Caveolae-associated protein 3 (CAVIN3), Bos taurus

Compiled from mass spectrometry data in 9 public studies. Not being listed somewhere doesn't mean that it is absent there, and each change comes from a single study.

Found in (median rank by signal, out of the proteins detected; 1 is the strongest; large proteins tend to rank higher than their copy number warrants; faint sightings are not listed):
myoblasts; rank 430 of 4800 (1 study)
endometrial epithelial cells; rank 280 of 1700 (1 study)
granulosa cells; rank 1000 of 4100 (1 study)
testis; rank 1500 of 4400 (1 study)
arcuate nucleus; rank 1600 of 4300 (1 study)
rumen epithelium; rank 1400 of 3000 (1 study)
kidney; rank 3400 of 5200 (1 study)

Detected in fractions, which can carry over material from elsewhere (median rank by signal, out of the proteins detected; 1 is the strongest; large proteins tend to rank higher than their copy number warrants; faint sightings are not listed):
endometrium, decellularized extracellular matrix; rank 190 of 1900 (1 study)
oviduct, decellularized extracellular matrix; rank 220 of 2500 (1 study)
ovarian medulla, decellularized extracellular matrix; rank 320 of 2200 (1 study)
heart, mitochondria; rank 670 of 3500 (1 study)

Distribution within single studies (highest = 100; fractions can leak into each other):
endometrium decellularized extracellular matrix 100, oviduct decellularized extracellular matrix 94, ovarian medulla decellularized extracellular matrix 54, ovarian cortex decellularized extracellular matrix 18

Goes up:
primary bovine myoblast lines derived from skeletal muscle and expanded in culture | conventional differentiation medium vs undifferentiated myoblasts in myoblast medium | 2.4-fold (n=2)

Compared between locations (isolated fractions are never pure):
Bos taurus decellularized extracellular matrix | ovarian cortex vs ovarian medulla | 3-fold lower (n=10)